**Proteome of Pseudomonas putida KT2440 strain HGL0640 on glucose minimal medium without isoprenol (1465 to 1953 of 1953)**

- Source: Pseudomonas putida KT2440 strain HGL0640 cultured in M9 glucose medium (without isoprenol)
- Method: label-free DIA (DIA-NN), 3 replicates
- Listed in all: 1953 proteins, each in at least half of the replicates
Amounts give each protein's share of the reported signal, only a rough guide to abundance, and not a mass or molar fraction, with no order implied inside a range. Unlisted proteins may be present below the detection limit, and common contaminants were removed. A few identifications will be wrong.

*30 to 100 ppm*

| symbol | protein name |
| --- | --- |
| aapP |  |
| aspC |  |
| codA | Cytosine deaminase / isoguanine deaminase |
| ctpH | Methyl-accepting chemotaxis protein CtpH |
| czcR-I | Two component heavy metal response regulator |
| dppB | Dipeptide ABC transporter-putative membrane subunit |
| fdx | 2Fe-2S ferredoxin |
| gmhB | D-glycero-beta-D-manno-heptose-1,7-bisphosphate 7-phosphatase |
| gpx | Glutathione peroxidase |
| hrpB | ATP-dependent helicase HrpB |
| htrG | Signal transduction protein |
| hutG | N-formylglutamate deformylase |
| hutU | Urocanate hydratase |
| ihfB | Integration host factor subunit beta |
| kguT | 2-ketogluconate transporter, putative |
| ldhA | D-lactate dehydrogenase |
| lysA-I | Diaminopimelate decarboxylase |
| mgtE | Magnesium transporter MgtE |
| mlaE | Intermembrane phospholipid transport system permease protein MlaE |
| mltB | Membrane-bound lytic murein transglycosylase B |
| moeA | Molybdopterin molybdenumtransferase |
| mrdA-II | Peptidoglycan D,D-transpeptidase MrdA |
| mutM | Formamidopyrimidine-DNA glycosylase |
| nadD | Probable nicotinate-nucleotide adenylyltransferase |
| nicR | HTH-type transcriptional repressor NicR |
| PP_0166 | Membrane fusion protein (MFP) family protein |
| PP_0416 | Phosphoglycolate phosphatase |
| PP_0614 | N-carbamoyl-beta-alanine amidohydrolase/allantoine amidohydrolase 1 |
| PP_0772 | Metallo-beta-lactamase family protein |
| PP_0939 | Carbon-nitrogen hydrolase family protein |
| PP_1078 | ABC transporter, ATP-binding protein |
| PP_1120 | Uncharacterized protein |
| PP_1262 | LysR family transcriptional regulator |
| PP_1648 | Uncharacterized protein |
| PP_1789 | phosphoglycolate phosphatase |
| PP_1958 | Uncharacterized protein |
| PP_1971 | DUF1285 domain-containing protein |
| PP_2043 | DUF1329 domain-containing protein |
| PP_2175 | 3-oxoacyl-(Acyl-carrier-protein) reductase |
| PP_2306 | Lipoprotein |
| PP_2307 | CHAD domain-containing protein |
| PP_2332 | Retropepsin-like aspartic endopeptidase domain-containing protein |
| PP_2424 | RNA 2',3'-cyclic phosphodiesterase |
| PP_2436 | Transcriptional regulator, LysR family |
| PP_3192 | YheO domain-containing protein |
| PP_3227 | Transcriptional regulator, LysR family |
| PP_3359 | Hydroxycinnamic acid degradation regulator |
| PP_3501 | Transposase |
| PP_3680 | OLD protein-like TOPRIM domain-containing protein |
| PP_3742 | Glutathione S-transferase family protein |
| PP_3925 | Aminoglycoside phosphotransferase domain-containing protein |
| PP_4200 | Solute-binding protein family 3/N-terminal domain-containing protein |
| PP_4261 | Cation-transporting P-type ATPase |
| PP_4295 | TetR family transcriptional regulator |
| PP_4345 | Transcriptional regulator, GntR family |
| PP_4515 | Transcriptional regulator, MarR family |
| PP_4574 | VWA domain-containing protein |
| PP_4668 | Transcriptional regulator, LysR family |
| PP_4785 | Sel1 repeat family protein |
| PP_4938 | Glycosyl transferase |
| PP_4988 | Chemotaxis protein CheA |
| PP_5034 | Uncharacterized 21.2 kDa protein in hutC 3'region |
| PP_5202 | Cell division protein ZapA |
| PP_5212 | Oxidoreductase, iron-sulfur-binding |
| PP_5330 | Major facilitator family transporter |
| ptsN | Phosphotransferase system enzyme IIA, regulation of potassium transport |
| pucM | 5-hydroxyisourate hydrolase |
| queF | NADPH-dependent 7-cyano-7-deazaguanine reductase |
| rep | ATP-dependent DNA helicase Rep |
| rpmH | Large ribosomal subunit protein bL34 |
| sixA | Phosphohistidine phosphatase SixA |
| tatD | Mg-dependent cytoplasmic DNase / RNase |
| tctD | Transcriptional regulatory protein tctD |
| trmD | tRNA (guanine-N(1)-)-methyltransferase |
| trxC | Thioredoxin 2 |
| tsaC | Threonylcarbamoyl-AMP synthase |
| ypfJ | Zinc metalloprotease |
| yrfG | Purine nucleotidase |

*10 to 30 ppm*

| symbol | protein name |
| --- | --- |
| acsA2 | Acetyl-coenzyme A synthetase 2 |
| allA | Ureidoglycolate lyase |
| amiC | N-acetylmuramoyl-L-alanine amidase AmiC |
| amiD | N-acetylmuramoyl-L-alanine amidase |
| ampD | 1,6-anhydro-N-acetylmuramyl-L-alanine amidase AmpD |
| apaG | Protein ApaG |
| apaH | Bis(5'-nucleosyl)-tetraphosphatase, symmetrical |
| argC2 | N-acetyl-gamma-glutamyl-phosphate reductase 2 |
| aroP-II | Aromatic amino acid transport protein |
| bioF | 8-amino-7-oxononanoate synthase |
| bioH | Pimeloyl-[acp] methyl ester esterase |
| birA | Bifunctional ligase/repressor BirA |
| bkdB | Dihydrolipoamide acetyltransferase component of pyruvate dehydrogenase complex |
| braE |  |
| cadA-III | P-type Zn(2+) transporter |
| clpS | ATP-dependent Clp protease adapter protein ClpS |
| cobB | Hydrogenobyrinate a,c-diamide synthase |
| copR |  |
| creA |  |
| csiR | DNA-binding transcriptional repressor |
| csrA | Translational regulator CsrA |
| cusF | Probable exported copper efflux protein |
| cycA | D-alanine, beta-alanine, D-serine, glycine permease |
| cysZ | Sulfate transporter CysZ |
| czcC-II | Cobalt-zinc-cadmium resistance protein |
| dedD | Cell division protein |
| dinG | ATP-dependent DNA helicase DinG |
| dnaQ | DNA polymerase III subunit epsilon |
| dppF | ABC-type dipeptide transporter |
| dsbG | Thiol:disulfide interchange protein |
| envZ | histidine kinase |
| erpA | Iron-sulfur cluster insertion protein ErpA |
| fadBA | 3-hydroxyacyl-CoA dehydrogenase type-2 |
| fadD-II | Long-chain-fatty-acid--CoA ligase |
| fau | 5-formyltetrahydrofolate cyclo-ligase |
| fdxA | Ferredoxin 1 |
| flgK | Flagellar hook-associated protein 1 |
| flhF | Flagellar biosynthesis protein FlhF |
| fliF | Flagellar M-ring protein |
| folA | Dihydrofolate reductase |
| folK | 2-amino-4-hydroxy-6-hydroxymethyldihydropteridine pyrophosphokinase |
| fpvA | Outer membrane ferripyoverdine receptor FpvA, TonB-dependent |
| fruK | Phosphofructokinase |
| gad |  |
| gcvP2 | Glycine dehydrogenase (decarboxylating) 2 |
| greB | Transcription elongation factor GreB |
| gstA | Protein GstA |
| hemA | Glutamyl-tRNA reductase |
| hexR | HTH-type transcriptional regulator HexR |
| hscB | Co-chaperone protein HscB homolog |
| hutH | Histidine ammonia-lyase |
| ispF | 2-C-methyl-D-erythritol 2,4-cyclodiphosphate synthase |
| kgtP | Alpha-ketoglutarate permease |
| kup | Probable potassium transport system protein Kup |
| lolC | LolC |
| lolE | Lipoprotein releasing system, permease protein |
| lpd3 |  |
| malQ | 4-alpha-glucanotransferase |
| mdtA | Multidrug efflux transport system-putative membrane fusion protein |
| metY |  |
| mexT | Transcriptional regulator MexT |
| miaE | tRNA 2-(methylsulfanyl)-N(6)-isopentenyladenosine(37) hydroxylase |
| modA | Molybdate-binding periplasmic protein |
| mqo3 | Probable malate:quinone oxidoreductase 3 |
| mrpAB | K(+)/H(+) antiporter subunit A/B |
| mrpD | K(+)/H(+) antiporter subunit D |
| mscMB | Mechanosensing system component YbdG |
| mtnA | Methylthioribose-1-phosphate isomerase |
| mucA | Sigma factor AlgU negative regulatory protein |
| nrdR | Transcriptional repressor NrdR |
| nth | Endonuclease III |
| paaX | DNA-binding transcriptional repressor PaaX(Phenylacetyl-CoA) |
| paaZ | Oxepin-CoA hydrolase/3-oxo-5,6-dehydrosuberyl-CoA semialdehyde dehydrogenase |
| pabB | aminodeoxychorismate synthase |
| pcaC | 4-carboxymuconolactone decarboxylase |
| pcaY | Methyl-accepting chemotaxis protein PcaY |
| pcm | Protein-L-isoaspartate O-methyltransferase |
| phoQ | histidine kinase |
| phrB |  |
| pilG | Protein PilG |
| pilJ | Protein PilJ |
| pncC | NMN amidohydrolase |
| PP_0058 | 1-acyl-sn-glycerol-3-phosphate acyltransferase |
| PP_0063 | Lipid A biosynthesis lauroyl acyltransferase |
| PP_0064 | Uncharacterized protein |
| PP_0091 | Lipoprotein |
| PP_0139 | Lipoprotein |
| PP_0180 | Cytochrome c family protein |
| PP_0182 | Uncharacterized protein |
| PP_0215 | Response regulator |
| PP_0262 | Thioesterase putative domain-containing protein |
| PP_0267 | Outer membrane ferric siderophore receptor |
| PP_0281 | Amino acid ABC transporter, permease protein |
| PP_0319 | Uncharacterized protein |
| PP_0333 | Retropepsin-like aspartic endopeptidase domain-containing protein |
| PP_0347 | Serine/threonine protein kinase |
| PP_0357 | Glycine cleavage system transcriptional repressor |
| PP_0423 | BPL/LPL catalytic domain-containing protein |
| PP_0439 | Sporulation domain-containing protein |
| PP_0496 | Sodium/alanine symporter |
| PP_0509 | Uncharacterized protein |
| PP_0521 | Uncharacterized protein |
| PP_0550 | NAD(P)-binding domain-containing protein |
| PP_0582 | Thiolase family protein |
| PP_0587 | 3-phosphoglycerate kinase |
| PP_0673 | Uncharacterized protein |
| PP_0749 | Uncharacterized protein |
| PP_0777 | Glutathione peroxidase |
| PP_0862 | PKHD-type hydroxylase PP_0862 |
| PP_0887 | histidine kinase |
| PP_0918 | 3-beta hydroxysteroid dehydrogenase/isomerase family protein |
| PP_1126 | Hydrolase |
| PP_1201 | Bacterial virulence domain-containing protein |
| PP_1209 | Cold-shock protein |
| PP_1218 | Acyl-CoA thioesterase |
| PP_1274 | Oxidoreductase, short-chain dehydrogenase/reductase family |
| PP_1310 | Serine aminopeptidase S33 domain-containing protein |
| PP_1313 | Transcriptional regulator, AraC family |
| PP_1359 | Membrane protein FxsA |
| PP_1363 | Tetratricopeptide repeat protein |
| PP_1398 | Flavin reductase like domain-containing protein |
| PP_1412 | 3-hydroxyisobutyryl-CoA hydrolase |
| PP_1442 | Proteinase inhibitor I42 chagasin domain-containing protein |
| PP_1454 | Gamma carbonic anhydrase family protein |
| PP_1492 | Chemotaxis protein CheA |
| PP_1498 | Lipoprotein |
| PP_1510 | Carboxyvinyl-carboxyphosphonate phosphorylmutase |
| PP_1523 | Uncharacterized protein |
| PP_1526 | Beta-monoglucosyldiacylglycerol synthase |
| PP_1631 | AMP nucleosidase |
| PP_1647 | DUF306 domain-containing protein |
| PP_1686 | Glutathione peroxidase |
| PP_1721 | Phosphoserine phosphatase |
| PP_1747 | UPF0270 protein PP_1747 |
| PP_1748 | Osmoprotectant NAGGN system M42 family peptidase |
| PP_1759 | DSBA-like thioredoxin domain-containing protein |
| PP_1790 | Acylneuraminate cytidylyltransferase |
| PP_1792 | Glycosyl transferase, group 2 family protein |
| PP_1927 | NADPH-dependent FMN reductase ArsH |
| PP_1928 | Arsenate reductase |
| PP_1941 | HTH tetR-type domain-containing protein |
| PP_1968 | TetR family transcriptional regulator |
| PP_2002 | Enzyme |
| PP_2003 | Lipoprotein |
| PP_2015 | DUF1315 family protein |
| PP_2032 | ATPase |
| PP_2036 | 4-hydroxy-tetrahydrodipicolinate synthase |
| PP_2103 | Uncharacterized protein |
| PP_2147 | Peptidoglycan-binding protein CsiV |
| PP_2153 | PilZ domain-containing protein |
| PP_2181 | Transcriptional regulator, Cro/CI family |
| PP_2201 | Hydrolase, alpha/beta fold family |
| PP_2220 | C4-type zinc finger protein, DksA/TraR family |
| PP_2305 | PNPLA domain-containing protein |
| PP_2308 | Acyl-CoA thioesterase II |
| PP_2314 | Class I SAM-dependent methyltransferase |
| PP_2325 | 2-dehydropantoate 2-reductase |
| PP_2330 | ATP-grasp domain-containing protein |
| PP_2345 | PepSY domain-containing protein |
| PP_2356 | histidine kinase |
| PP_2381 | Uncharacterized protein |
| PP_2403 | Chemotaxis protein CheY |
| PP_2475 | Transcriptional regulator, TetR family |
| PP_2536 | Glutathione S-transferase family protein |
| PP_2552 | DOPA decarboxylase |
| PP_2628 | Uncharacterized ABC transporter ATP-binding protein HI_1051 |
| PP_2652 | Hydratase/decarboxylase |
| PP_2683 | histidine kinase |
| PP_2701 | Transcriptional regulator, LysR family |
| PP_2739 | Sensory box protein |
| PP_2853 | Transporter |
| PP_2884 | XRE family transcriptional regulator |
| PP_2887 | Catalase-related peroxidase |
| PP_2893 | Translocation and assembly module TamB C-terminal domain-containing protein |
| PP_2907 | DNA-binding response regulator |
| PP_2930 | L-serine ammonia-lyase |
| PP_2989 | NADP-dependent 3-hydroxy acid dehydrogenase YdfG |
| PP_3104 | Uncharacterized protein |
| PP_3107 | DUF1795 domain-containing protein |
| PP_3108 | Rhs-related protein |
| PP_3126 | Polysaccharide exported protein |
| PP_3127 | Exopolysaccharide transport protein |
| PP_3289 | Acetyltransferase, GNAT family |
| PP_3290 | Universal stress protein family |
| PP_3300 | Transcriptional regulator, tetR family |
| PP_3361 | Aminotransferase |
| PP_3406 | Acetyltransferase, GNAT family |
| PP_3445 | DUF1173 domain-containing protein |
| PP_3484 | Response regulator receiver protein |
| PP_3509 | Bleomycin resistance protein |
| PP_3528 | Putative aliphatic sulfonates-binding protein |
| PP_3534 | Transcriptional regulator, LysR family |
| PP_3555 | Transmembrane sensor |
| PP_3598 | gamma-glutamyl-gamma-aminobutyrate hydrolase |
| PP_3610 | DNA alkylation repair protein |
| PP_3627 | Uncharacterized protein |
| PP_3705 | Uncharacterized protein |
| PP_3738 | Transcriptional regulator VanR |
| PP_3757 | Chemotaxis protein CheY |
| PP_3758 | histidine kinase |
| PP_3762 | Response regulator |
| PP_3772 | Repressor protein-related protein |
| PP_3788 | Non-ribosomal peptide synthetase |
| PP_3822 | Cytochrome c family protein |
| PP_3954 | C4-dicarboxylate ABC transporter |
| PP_3960 | Transcriptional regulator, TetR family |
| PP_4115 | Uncharacterized protein |
| PP_4143 | Methyltransferase type 11 domain-containing protein |
| PP_4146 | Peptide ABC transporter, periplamic peptide-binding protein |
| PP_4156 | Transcriptional regulator, LysR family |
| PP_4163 | DUF4892 domain-containing protein |
| PP_4173 | Sensory/regulatory protein RpfC |
| PP_4177 | Pirin family protein |
| PP_4199 | Lipoprotein |
| PP_4306 | S-adenosylmethionine-dependent methyltransferase domain-containing protein |
| PP_4334 | ParA family protein |
| PP_4399 | Glutamine synthetase |
| PP_4428 | Amino acid ABC transporter, periplasmic amino acid-binding protein |
| PP_4435 | RidA family protein |
| PP_4482 | Transcriptional regulator, AraC family |
| PP_4497 | Segregation and condensation protein B |
| PP_4543 | N-acetyltransferase |
| PP_4586 | M61 glycyl aminopeptidase |
| PP_4593 | DUF465 domain-containing protein |
| PP_4681 | YqcC-like domain-containing protein |
| PP_4686 | Lipoprotein |
| PP_4704 | DUF748 domain-containing protein |
| PP_4707 | OsmY-related protein |
| PP_4780 | Acyl-CoA dehydrogenase |
| PP_4786 | DUF1820 family protein |
| PP_4834 | SPFH domain/Band 7 family protein |
| PP_4872 | UPF0313 protein PP_4872 |
| PP_4916 | Esterase |
| PP_4933 | Metal ABC transporter ATPase |
| PP_4940 | Glycosyltransferase |
| PP_4959 | Diguanylate cyclase |
| PP_4961 | Lipoprotein |
| PP_4996 | Putative pre-16S rRNA nuclease |
| PP_5010 | Polyhydroxyalkanoic acid system protein |
| PP_5057 | Peptidase, M23/M37 family |
| PP_5105 | Sulfur carrier protein ThiS |
| PP_5147 | Histidinol-phosphatase |
| PP_5157 | Solute-binding protein family 3/N-terminal domain-containing protein |
| PP_5174 | Efflux membrane fusion protein, RND family |
| PP_5205 | EVE domain-containing protein |
| PP_5210 | Alcohol dehydrogenase, zinc-containing |
| PP_5322 | Metal ion transporter |
| PP_5337 | LysR family transcriptional regulator |
| PP_5345 | Acetyltransferase, GNAT family |
| PP_5350 | Transcriptional regulator, RpiR family |
| PP_5382 | Exported protein |
| priA | Replication restart protein PriA |
| prpD | 2-methylcitrate dehydratase |
| prpE | Propionyl-CoA synthetase |
| pstB2 | Phosphate import ATP-binding protein PstB 2 |
| pydP | PydP transporter, NCS1 nucleoside transporter family |
| pykF |  |
| quiA | Quinate dehydrogenase (Quinone) |
| rarA | Replication-associated recombination protein A |
| rbsR | DNA-binding transcriptional repressor |
| recD | RecBCD enzyme subunit RecD |
| recR | Recombination protein RecR |
| ribC | Riboflavin synthase |
| rlmD | 23S rRNA (uracil(1939)-C(5))-methyltransferase RlmD |
| rlmF | Ribosomal RNA large subunit methyltransferase F |
| rlmG | Ribosomal RNA large subunit methyltransferase G |
| rlmH | Ribosomal RNA large subunit methyltransferase H |
| rlpA | Endolytic peptidoglycan transglycosylase RlpA |
| rnhA | Ribonuclease HI |
| rppH | RNA pyrophosphohydrolase |
| rsmE | Ribosomal RNA small subunit methyltransferase E |
| ruvA | Holliday junction branch migration complex subunit RuvA |
| ruvB | Holliday junction branch migration complex subunit RuvB |
| sahR | Transcriptional regulator of methionine metabolism |
| smc | Chromosome partition protein Smc |
| ssuE | FMN reductase (NADPH) |
| tesA | Acyl-CoA thioesterase I/protease I/lysophospholipase L1 |
| tolA | Colicin S4 and filamentous phage transport system |
| tpm | Thiopurine S-methyltransferase |
| trmL | tRNA (cytidine(34)-2'-O)-methyltransferase |
| trpF | N-(5'-phosphoribosyl)anthranilate isomerase |
| tsaB | tRNA threonylcarbamoyladenosine biosynthesis protein TsaB |
| ttg2E | Toluene-tolerance protein |
| ttgR | Probable HTH-type transcriptional regulator TtgR |
| uhpA | DNA-binding response regulator UhpA |
| uvrB | UvrABC system protein B |
| waaG | Lipopolysaccharide glucosyltransferase I |
| wbpY | Glycosyl transferase WbpY |
| yajO | 2-carboxybenzaldehyde reductase |
| ybbA | ABC transporter-ATP binding subunit |
| ycfH | tRNA D-aminoacylase |
| ycfJ | Regulator of flagellation |
| ydiU | Protein nucleotidyltransferase YdiU |
| yegE | Diguanylate cyclase with phosphodiesterase domain |
| yejF | ABC-type dipeptide transporter |
| yfbS | Transporter |
| yhjG | Uncharacterized protein YhjG |
| zwfB | Glucose-6-phosphate 1-dehydrogenase |

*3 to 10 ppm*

| gene | name |
| --- | --- |
| aat | Leucyl/phenylalanyl-tRNA--protein transferase |
| acd | 3-sulfinopropanoyl-CoA desulfinase |
| acoB | 2-oxoisovalerate dehydrogenase subunit beta |
| ahpF | Alkyl hydroperoxide reductase subunit F |
| ampC | Beta-lactamase |
| atnUDX | NUDIX hydrolase |
| calA | Coniferyl alcohol dehydrogenase |
| clsA | Cardiolipin synthase A |
| cobT | Nicotinate-nucleotide--dimethylbenzimidazole phosphoribosyltransferase |
| czrSA | Sensor protein |
| dgt | Deoxyguanosinetriphosphate triphosphohydrolase-like protein |
| fis |  |
| flgL | Flagellar hook-associated protein FlgL |
| fliI | Flagellum-specific ATP synthase |
| fruA | protein-N(pi)-phosphohistidine--D-fructose phosphotransferase |
| gacS | histidine kinase |
| glyA1 | Serine hydroxymethyltransferase 1 |
| hmgR | Hmg transcriptional repressor |
| holA | DNA polymerase III subunit delta |
| hsdR | Type I restriction enzyme EcoAI R protein |
| hslR | Heat shock protein 15 |
| ispE | 4-diphosphocytidyl-2-C-methyl-D-erythritol kinase |
| kdpD | histidine kinase |
| kefA | Mechanosensitive channel protein, intermediate (Smaller, MscS-like) conductance, K+ efflux |
| kinB | histidine kinase |
| lgt | Phosphatidylglycerol--prolipoprotein diacylglyceryl transferase |
| lolB | Outer-membrane lipoprotein LolB |
| mrpE | Multicomponent potassium-proton antiporter, subunit E |
| nfxB | HTH-type transcriptional regulator nfxB |
| nhaP2 | K(+)/H(+) antiporter NhaP2 |
| Nuh | Ribonucleoside hydrolase |
| pcaF |  |
| peaD | Quinohemoprotein amine dehydrogenase, beta subunit |
| phoB | Phosphate regulon transcriptional regulatory protein PhoB |
| ppkB | ADP/GDP-polyphosphate phosphotransferase |
| PP_0280 | Arginine ABC transporter permease protein ArtM |
| PP_0595 | Transcriptional regulator, LysR family |
| PP_0983 | LPS export ABC transporter permease LptG |
| PP_1026 | Peptidase, M23/M37 family |
| PP_1122 | OmpA family protein |
| PP_1395 | Transcriptional regulator, AraC family |
| PP_1459 | CBS domain protein |
| PP_1474 | TIGR02285 family protein |
| PP_1737 | ABC transporter |
| PP_1749 | GNAT family acetyltransferase |
| PP_1778 | Transport permease protein |
| PP_1822 | GST N-terminal domain-containing protein |
| PP_1959 | Uncharacterized protein |
| PP_1983 | PAS/PAC/GAF sensor-containing diguanylate cyclase/phosphodiesterase |
| PP_2023 | Glutathione S-transferase family protein |
| PP_2124 | Glycosyl transferase |
| PP_2146 | Helicase SNF2/RAD54 family |
| PP_2296 | MarR family transcriptional regulator |
| PP_2387 | SGNH/GDSL hydrolase family protein |
| PP_2418 | Cobalamin ABC transporter, periplasmic |
| PP_2484 | Transcriptional regulator, ArsR family |
| PP_2491 | ThiJ/PfpI family protein |
| PP_2700 | Glutathione-dependent peroxiredoxin |
| PP_3125 | Transcriptional regulator (Cro/CI family) |
| PP_3135 | Glycosyl transferase |
| PP_3237 | Universal stress protein family |
| PP_3362 | Transcriptional regulator, AsnC family |
| PP_3645 | L-proline amide hydrolase |
| PP_3651 | histidine kinase |
| PP_3692 | RecF/RecN/SMC N-terminal domain-containing protein |
| PP_3994 | tRNA 5-methylaminomethyl-2-thiouridine synthase (TusC-like) |
| PP_4249 | KANL3/Tex30 alpha/beta hydrolase-like domain-containing protein |
| PP_4331 | Chemotaxis protein |
| PP_4424 | Uncharacterized HTH-type transcriptional regulator y4tD |
| PP_4503 | DNA-binding response regulator |
| PP_4540 | Hydrolase, alpha/beta fold family |
| PP_4601 | Transcriptional regulator, LysR family |
| PP_4652 | Membrane protein |
| PP_4685 | TfoX C-terminal domain-containing protein |
| PP_4754 | Transcriptional regulator, TetR family |
| PP_4761 | Hydrolase, haloacid dehalogenase-like family |
| PP_4764 | Histone deacetylase family protein |
| PP_4860 | Mannose-6-phosphate isomerase |
| PP_4920 | Lipoprotein |
| PP_4954 | Uncharacterized protein |
| PP_4987 | Chemotaxis protein |
| PP_5019 | Ribosomal RNA small subunit methyltransferase E |
| PP_5023 | Putative glutamine transport system permease protein GlnP |
| PP_5070 | ParA family protein |
| PP_5126 | HDOD domain-containing protein |
| PP_5160 | DUF2059 domain-containing protein |
| PP_5226 | Lipoprotein, Lppl family |
| PP_5400 | IrrE N-terminal-like domain-containing protein |
| recB | RecBCD enzyme subunit RecB |
| sigX |  |
| soxA | Sarcosine oxidase subunit alpha |
| ssuA | Putative aliphatic sulfonates-binding protein |
| tnpT-II | Cointegrate resolution protein T Tn4652 |
| ureG | Urease accessory protein UreG |
| uvrC | UvrABC system protein C |
| wbpM | Polysaccharide biosynthesis protein |
| xenA | XenA |
| ybgJ | Allophanate hydrolase subunit |
| yfhM | Alpha-2-macroglobulin |
| yggW | Heme chaperone HemW |

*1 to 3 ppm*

| gene | protein |
| --- | --- |
| fdoI | Formate dehydrogenase-O, gamma subunit |
| ispD | 2-C-methyl-D-erythritol 4-phosphate cytidylyltransferase |
| lpxH | UDP-2,3-diacylglucosamine hydrolase |
| norR | DNA-binding transcriptional dual regulator (NO) |
| opdC | Histidine-specific outer membrane porin D |
| PP_0254 | Thioesterase |
| PP_0672 | cyclic-guanylate-specific phosphodiesterase |
| PP_2059 | UPF0337 protein PP_2059 |
| PP_2447 | Peptidase C39 family protein |
| PP_4289 | Cytochrome c domain-containing protein |
| PP_4467 | Transcriptional regulator, LysR family |
| recJ | Single-stranded-DNA-specific exonuclease RecJ |

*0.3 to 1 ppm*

| gene | protein |
| --- | --- |
| PP_0144 | Metalloprotease, insulinase family |